**Homo sapiens VPS53 – Vacuolar protein sorting-associated protein 53 homolog [Q5VIR6] (entries 1 to 265 of 531)**

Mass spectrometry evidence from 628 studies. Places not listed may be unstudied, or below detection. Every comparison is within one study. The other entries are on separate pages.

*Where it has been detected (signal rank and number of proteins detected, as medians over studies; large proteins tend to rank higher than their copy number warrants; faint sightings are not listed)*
SK-BR-3 cells | rank 700 of 5600 (1 study)
MCF7 and T47D cells | rank 1000 of 7400 (1 study)
MRC-5 cells (Homo sapiens with Simian adenovirus Y25 with Severe acute respiratory syndrome coronavirus 2) | rank 1100 of 5900 (1 study)
MDA-MB-231-LM2 cells | rank 1100 of 5600 (1 study)
white matter | rank 1300 of 6900 (1 study)
HaCaT cells (Homo sapiens with Human alphaherpesvirus 1) | rank 1200 of 5800 (1 study)
OCI-Ly1 cells | rank 1400 of 7900 (1 study)
prefrontal cortex | rank 1500 of 8500 (1 study)
kidney tubular epithelial cells | rank 1600 of 9200 (1 study)
LM2 cells | rank 1500 of 7400 (1 study)
OV81.2 cells | rank 1500 of 7200 (1 study)
perirhinal cortex | rank 1300 of 4900 (1 study)
Purkinje cells | rank 1100 of 3400 (1 study)
organotypic epidermis | rank 1600 of 6700 (1 study)
HFFF-TERT fibroblasts | rank 1600 of 6900 (2 studies, 1400 to 1800)
pancreas | rank 1600 of 6200 (3 studies, 930 to 3700)
COR-L24 cells | rank 1900 of 8500 (1 study)
cultured breast cell line | rank 1700 of 6900 (1 study)
HFFF-TERT fibroblasts (Homo sapiens with Vaccinia virus) | rank 1700 of 6900 (2 studies, 1500 to 1900)
CA1 region of hippocampus | rank 1500 of 5300 (1 study)
HFFF2 cells | rank 1700 of 6700 (1 study)
fibroblasts (Homo sapiens with human cytomegalovirus) | rank 1700 of 6600 (1 study)
mesangial cells | rank 1700 of 6800 (1 study)
SaOS-2 cells | rank 1800 of 7000 (1 study)
HFFF2 cells (Homo sapiens with Human betaherpesvirus 5) | rank 1800 of 6800 (1 study)
iPSC-derived neural cells | rank 1900 of 8300 (1 study)
GSC456 glioblastoma stem cells | rank 1800 of 7000 (1 study)
temporal cortex | rank 1500 of 4800 (2 studies, 1300 to 1700)
NCI-H660 cells | rank 2200 of 9500 (1 study)
iPSC-derived endothelial cells | rank 1800 of 6700 (1 study)
hippocampus | rank 1400 of 4200 (3 studies, 1200 to 2400)
entorhinal cortex | rank 1600 of 4800 (1 study)
valve interstitial cells | rank 2000 of 7600 (1 study)
bone marrow mesenchymal stem cells | rank 1900 of 7100 (1 study)
renal proximal tubular epithelial cells (Homo sapiens with BK polyomavirus) | rank 2000 of 7500 (1 study)
mesenchymal stem cells | rank 1900 of 6900 (2 studies, 1400 to 2400)
HFFF-TERT fibroblasts (Homo sapiens with Human betaherpesvirus 5) | rank 1900 of 7000 (2 studies, 1400 to 2500)
Ishikawa cells | rank 1900 of 6800 (1 study)
renal proximal tubular epithelial cells | rank 2000 of 7500 (1 study)
craniopharyngioma | rank 1700 of 5300 (1 study)
urothelial cells | rank 2000 of 7500 (1 study)
A-498 cells | rank 2000 of 7400 (1 study)
osteoblasts | rank 2000 of 7100 (1 study)
urothelial cells (Homo sapiens with BK polyomavirus) | rank 2100 of 7500 (1 study)
patient-derived tumoroids | rank 2000 of 6600 (1 study)
THP-1 macrophages (Homo sapiens with Vaccinia virus) | rank 2100 of 7200 (1 study)
NCI-H1975 cells | rank 2200 of 7900 (1 study)
MRC-5 cells | rank 1700 of 4700 (2 studies, 1100 to 2300)
RERF-LC-KJ cells | rank 1400 of 3300 (1 study)
dentate gyrus | rank 1800 of 4900 (1 study)
cultured cancer cells | rank 2300 of 8300 (1 study)
bone marrow plasma cells | rank 1900 of 5900 (1 study)
blood platelets | rank 1500 of 3700 (2 studies, 1200 to 1800)
pleura | rank 1900 of 5500 (1 study)
SNU-C5 cells (Homo sapiens with Escherichia coli) | rank 2400 of 9100 (1 study)
A549 cells (Homo sapiens with Simian adenovirus Y25 with Severe acute respiratory syndrome coronavirus 2) | rank 2000 of 6400 (1 study)
intestinal epithelial cell monolayers | rank 1900 of 5500 (1 study)
substantia nigra | rank 1800 of 5000 (2 studies, 1800 to 1900)
TT cells | rank 2300 of 8100 (1 study)
osteosarcoma cells | rank 2200 of 7100 (1 study)
iPSC-derived microglia | rank 2100 of 6700 (2 studies, 2000 to 2300)
Hep3B2.1-7 cells | rank 2100 of 6600 (1 study)
prostate tumor orthograft (Homo sapiens with Mus musculus) | rank 1400 of 3000 (1 study)
SNU-423 cells | rank 2100 of 6600 (1 study)
SW1463 cells | rank 2400 of 8600 (1 study)
head and neck squamous cell carcinoma tumor | rank 2500 of 9200 (1 study)
iPSC-derived neuronal cells | rank 2300 of 7600 (1 study)
coronary artery smooth muscle cells | rank 1600 of 3700 (2 studies, 620 to 2600)
LS180 cells | rank 2800 of 11000 (1 study)
iPSC-derived astrocytes (Homo sapiens with JC polyomavirus) | rank 2300 of 7600 (1 study)
WaGa cells (Homo sapiens with Merkel cell polyomavirus) | rank 1700 of 4200 (1 study)
U1 cells (Homo sapiens with Human immunodeficiency virus 1) | rank 2100 of 6400 (1 study)
enteroids | rank 2100 of 6300 (1 study)
retinal pigment epithelium | rank 2300 of 7100 (1 study)
NALM-6 cells | rank 2400 of 8100 (1 study)
fibroblasts (Homo sapiens with Human betaherpesvirus 5) | rank 2200 of 6900 (1 study)
cerebral cortex | rank 2000 of 5500 (4 studies, 1500 to 2200)
MDA-MB-468 cells | rank 2100 of 6200 (4 studies, 1400 to 4000)
dermal microvascular endothelial cells | rank 2200 of 6700 (2 studies, 2100 to 2300)
1321N1 cells | rank 2800 of 11000 (1 study)
cortical organoids | rank 1900 of 4900 (3 studies, 1800 to 2000)
KBM-7 cells | rank 2400 of 7500 (1 study)
BT-549 cells | rank 2300 of 7000 (3 studies, 1700 to 2400)
Merkel cell carcinoma xenograft tumor (Homo sapiens with Mus musculus) | rank 2800 of 11000 (1 study)
placenta barrier model | rank 2300 of 7000 (1 study)
pancreatic tumor | rank 2500 of 8200 (2 studies, 2000 to 3100)
induced neurons | rank 2400 of 7600 (3 studies, 2100 to 2700)
NCI-H929 cells | rank 2600 of 8500 (1 study)
SNU-C5 cells | rank 2500 of 8000 (1 study)
T47D cells | rank 2100 of 5700 (4 studies, 800 to 3600)
LNCaP AI cells | rank 2300 of 6700 (1 study)
UM-UC-3 cells | rank 2000 of 5200 (1 study)
HCCLM3 cells | rank 2200 of 5800 (1 study)
giant cell tumor of bone cells | rank 2400 of 7000 (1 study)
fibroblasts (Homo sapiens with Murine respirovirus) | rank 2400 of 7300 (1 study)
SW1990 cells | rank 2400 of 7000 (1 study)
B cells | rank 2000 of 4900 (2 studies)
peripheral blood mononuclear cells | rank 2200 of 6100 (4 studies, 1800 to 4100)
LGG275 astrocytoma cells | rank 2100 of 5300 (1 study)
tumor pericytes | rank 2200 of 5600 (1 study)
bronchial epithelial cells | rank 2000 of 4600 (2 studies, 870 to 3100)
MKN45 cells | rank 1400 of 2400 (1 study)
kidney cortex | rank 2300 of 6200 (1 study)
foreskin fibroblasts | rank 2500 of 7200 (1 study)
skin organoid epidermis | rank 2500 of 7100 (1 study)
bone marrow mesenchymal stromal cells | rank 2200 of 5800 (1 study)
AsPC-1 cells | rank 2400 of 6700 (1 study)
double-positive cells | rank 2200 of 5800 (1 study)
iPSC-derived macrophages | rank 2500 of 7200 (2 studies, 2000 to 3000)
BT-20 cells | rank 2700 of 8100 (1 study)
OV231 cells | rank 2500 of 7200 (1 study)
BT-474 cells | rank 2300 of 5800 (4 studies, 820 to 4300)
epithelial cells | rank 1600 of 2900 (1 study)
OECM-1 cells | rank 2400 of 6700 (1 study)
pancreatic islets | rank 2300 of 5800 (2 studies, 2000 to 2600)
cervical squamous cell carcinoma cells | rank 2400 of 6300 (1 study)
glioblastoma cells | rank 2600 of 7200 (3 studies, 2000 to 2700)
1BR3-hTERT cells | rank 2600 of 7400 (1 study)
UPMD2 cells | rank 1700 of 3200 (1 study)
KM12 cells | rank 2200 of 5500 (2 studies, 1600 to 2900)
A549 cells (Homo sapiens with Influenza A virus) | rank 2600 of 7100 (4 studies, 2400 to 4500)
brain | rank 2200 of 5100 (3 studies, 2100 to 3300)
JJN-3 cells | rank 2800 of 8400 (1 study)
T-ALL cells | rank 2600 of 7500 (1 study)
neurons | rank 2300 of 5800 (1 study)
A549-hACE2 cells | rank 2500 of 6700 (1 study)
Caco-2 cells (Homo sapiens with Severe acute respiratory syndrome coronavirus 2) | rank 2400 of 6300 (2 studies, 1900 to 3000)
Hs 578T cells | rank 2300 of 5600 (2 studies, 2200 to 2500)
ovarian clear cell carcinoma cells | rank 2400 of 6100 (1 study)
premotor cortex | rank 1900 of 3700 (1 study)
WM239A cells | rank 2600 of 7200 (1 study)
K029A cells | rank 2500 of 6600 (1 study)
frontal cortex | rank 2200 of 5100 (2 studies, 2000 to 2400)
synovial fibroblasts | rank 2400 of 6000 (1 study)
hTERT RPE-1 cells | rank 2600 of 7100 (3 studies, 1600 to 3500)
HFE145 cells | rank 1500 of 2400 (1 study)
A549-hACE2 cells (Homo sapiens with Severe acute respiratory syndrome coronavirus 2) | rank 2600 of 6700 (1 study)
medulloblastoma tumor | rank 2800 of 8300 (1 study)
DAOY cells | rank 2400 of 5900 (2 studies, 1800 to 3000)
U-937 cells | rank 2500 of 6400 (3 studies, 2500 to 3400)
MEG-01 cells | rank 2700 of 7400 (1 study)
SCaBER cells | rank 2300 of 5400 (1 study)
Calu-3 cells (Homo sapiens with Severe acute respiratory syndrome coronavirus 2) | rank 2700 of 7400 (4 studies, 2300 to 2900)
differentiated neural progenitor cells | rank 2400 of 5900 (1 study)
GAMG cells | rank 2600 of 7000 (2 studies, 1900 to 3300)
synovial membrane | rank 2600 of 7000 (1 study)
adrenal gland | rank 2500 of 6300 (3 studies, 2200 to 3700)
MDA-MB-231 cells | rank 2500 of 6200 (17 studies, middle half 2100 to 3000)
exocrine pancreas parenchyma | rank 2400 of 5900 (1 study)
MNT-1 cells | rank 2400 of 5800 (2 studies, 1700 to 3100)
Tig120 fibroblasts | rank 1900 of 3500 (1 study)
ARPE-19 cells | rank 2600 of 6600 (2 studies, 2300 to 2900)
NB1 cells | rank 2900 of 8300 (2 studies, 1600 to 4200)
prostate cancer cells | rank 3100 of 9600 (1 study)
bile duct | rank 2200 of 4600 (1 study)
CD34+ hematopoietic stem/progenitor cells | rank 2700 of 7000 (1 study)
UPMM2 cells | rank 1800 of 3000 (1 study)
SK-MEL-28 cells | rank 3300 of 11000 (1 study)
parietal cortex | rank 2000 of 3700 (1 study)
kidney tubulointerstitium | rank 2700 of 6800 (1 study)
Huh7 cells (Homo sapiens with SARS coronavirus) | rank 2600 of 6500 (1 study)
melanoma | rank 2800 of 7400 (2 studies, 1900 to 3700)
lentoid bodies | rank 3000 of 8700 (1 study)
RKO cells | rank 2700 of 7000 (5 studies, 2000 to 3700)
fibroblasts | rank 2700 of 6800 (5 studies, 1500 to 4600)
dermal fibroblasts | rank 2500 of 5900 (5 studies, 1800 to 3000)
TIG-3 cells | rank 2700 of 6700 (1 study)
iPSC-derived neurons | rank 2700 of 6900 (3 studies, 2400 to 3500)
IMR-90 cells | rank 2800 of 7500 (1 study)
myotubes | rank 2300 of 4800 (1 study)
colorectal tumor | rank 3000 of 8000 (2 studies, 1800 to 4100)
blood neutrophils | rank 2200 of 4400 (4 studies, 990 to 3000)
A549 cells (Homo sapiens with Influenza B virus) | rank 2400 of 5300 (1 study)
Jurkat cells | rank 2700 of 6800 (11 studies, middle half 2500 to 3800)
HT-1080 cells | rank 3100 of 8500 (2 studies, 2600 to 3500)
SK-MEL-147 cells | rank 3000 of 8000 (1 study)
NCI-H1568 cells | rank 2800 of 7200 (1 study)
medulloblastoma | rank 2900 of 7700 (2 studies, 2800 to 3000)
Ramos cells | rank 2700 of 6600 (3 studies, 2400 to 4300)
LS1034 cells | rank 3000 of 7900 (1 study)
MKL-1 cells (Homo sapiens with Merkel cell polyomavirus) | rank 2100 of 3900 (1 study)
BLM cells | rank 3000 of 7700 (1 study)
MEL202 R625G-DEG cells | rank 3000 of 7900 (1 study)
SW480 cells | rank 2900 of 7400 (6 studies, 2600 to 4300)
HEK293T cells | rank 2700 of 6400 (25 studies, middle half 2200 to 3200)
mature monocyte-derived dendritic cells | rank 2100 of 3800 (1 study)
articular chondrocytes | rank 2900 of 7200 (1 study)
testis | rank 2600 of 5700 (1 study)
VCaP cells | rank 2700 of 6300 (2 studies, 2100 to 3400)
sputum | rank 1700 of 2600 (1 study)
cerebral organoids | rank 3000 of 7500 (3 studies, 2300 to 4700)
breast tumor | rank 2600 of 5800 (2 studies, 2400 to 2800)
MFM223 and MDA-MB-231 cells | rank 2900 of 6900 (1 study)
proximal tubular epithelial cells | rank 2800 of 6400 (1 study)
lung | rank 3200 of 8800 (3 studies, 2400 to 3700)
PC-3 cells | rank 2800 of 6600 (8 studies, middle half 2200 to 3200)
HLE-B3 cells | rank 2400 of 4600 (1 study)
temporal lobe | rank 2100 of 3800 (1 study)
Huh7 cells (Homo sapiens with MERS coronavirus) | rank 2900 of 6900 (1 study)
colon goblet cells | rank 2900 of 6800 (1 study)
HMC3 cells | rank 3100 of 8200 (1 study)
A549 cells | rank 2900 of 6700 (22 studies, middle half 2300 to 3700)
HPAC cells | rank 2700 of 6100 (1 study)
esophagus | rank 2700 of 5900 (2 studies, 2400 to 3000)
colorectal cancer organoids | rank 2400 of 4600 (2 studies, 1500 to 3300)
RC-K8 cells | rank 3100 of 7800 (1 study)
MM.1S cells | rank 2800 of 6100 (6 studies, 1400 to 3400)
microglia | rank 3000 of 7200 (1 study)
U-87 MG cells | rank 3100 of 7900 (2 studies, 2600 to 3700)
iPSC-derived retinal pigment epithelium | rank 3100 of 7600 (1 study)
paraganglioma | rank 2100 of 3500 (1 study)
A2780 cells | rank 3100 of 7600 (2 studies, 2300 to 3900)
SH-SY5Y cells | rank 3100 of 7500 (11 studies, middle half 2800 to 3600)
MCF-7 cells | rank 3000 of 7000 (14 studies, middle half 2500 to 3700)
OVCAR-3 cells | rank 3300 of 8700 (2 studies, 2200 to 4500)
iPSC-derived midbrain progenitor cells | rank 2900 of 6700 (1 study)
HL-60 cells | rank 2700 of 5900 (1 study)
monocyte-derived macrophages | rank 2700 of 5800 (3 studies, 2500 to 3900)
umbilical vein endothelial cells | rank 2800 of 5900 (3 studies, 560 to 3700)
pancreatic neuroendocrine neoplasm | rank 3000 of 7000 (1 study)
transplanted colon organoids | rank 3000 of 6700 (1 study)
low-grade serous ovarian cancer cells | rank 2100 of 3400 (1 study)
soleus muscle | rank 2800 of 5800 (1 study)
Calu-3 cells | rank 3100 of 7400 (2 studies, 2900 to 3400)
liver sinusoidal endothelial cells | rank 3000 of 6800 (1 study)
MIA PaCa-2 cells | rank 3000 of 6800 (5 studies, 2400 to 3400)
Flp-In 293 cells | rank 3200 of 7700 (1 study)
BE(2)-C cells | rank 3200 of 7400 (1 study)
Ewing sarcoma cells | rank 3100 of 7300 (1 study)
HaCaT cells | rank 3400 of 8400 (3 studies, 1200 to 4500)
PeTa cells | rank 2200 of 3700 (1 study)
HAP1 cells | rank 3100 of 7100 (9 studies, middle half 2600 to 3300)
HUVEC | rank 3000 of 6500 (5 studies, 1900 to 4700)
HFFF-TERT fibroblasts (Homo sapiens with human cytomegalovirus) | rank 2800 of 5800 (1 study)
myocardium | rank 2900 of 6000 (1 study)
Huh1 cells | rank 2900 of 5900 (2 studies, 2400 to 3400)
cardiac endothelial cells | rank 3500 of 8400 (1 study)
neural progenitor cells | rank 3200 of 7300 (3 studies, 2500 to 4600)
exocrine pancreas | rank 2900 of 5800 (2 studies, 2700 to 3100)
pancreatic stroma | rank 2800 of 5300 (1 study)
MCF10A cells | rank 3200 of 7200 (5 studies, 1300 to 4400)
A549 cells (Homo sapiens with Human adenovirus C serotype 5) | rank 2800 of 5600 (1 study)
limbal epithelial stem cells | rank 2400 of 4100 (1 study)
Caco-2 cells | rank 3100 of 6800 (3 studies, 2900 to 3200)
GP2d cells | rank 3000 of 6200 (1 study)
LPS141 cells | rank 3500 of 8200 (1 study)
low-grade serous ovarian carcinoma cell lines | rank 2800 of 5500 (1 study)
cultured adipocytes | rank 3000 of 6000 (1 study)
SK-N-BE(2) cells | rank 3100 of 6600 (2 studies, 2900 to 3300)
iPSC-derived dopaminergic neurons | rank 3600 of 8800 (1 study)
SCC13 cells | rank 2500 of 4400 (1 study)
KYSE-270 cells | rank 3500 of 8300 (1 study)
HT-29 cells | rank 3500 of 8300 (4 studies, 1400 to 4400)
kidney | rank 2800 of 5400 (2 studies, 2300 to 3400)
iPSC-derived astrocytes | rank 3200 of 6900 (2 studies, 3100 to 3400)
aortic endothelial cells | rank 3600 of 8600 (1 study)
hepatic stellate cells | rank 3100 of 6400 (1 study)
KM12C cells | rank 3200 of 6800 (1 study)
kidney organoids | rank 2500 of 4200 (1 study)
MOLT-4 cells | rank 2900 of 5600 (2 studies, 2600 to 3200)
U2OS cells | rank 3300 of 7400 (9 studies, middle half 3000 to 3800)
H1299 cells | rank 3400 of 7500 (2 studies, 3200 to 3500)
liver spheroids | rank 3000 of 5900 (1 study)
brain microvascular endothelial cells | rank 2800 of 5100 (4 studies, 2600 to 4000)
iPSC-derived cardiomyocytes | rank 3200 of 6500 (3 studies, 3100 to 4200)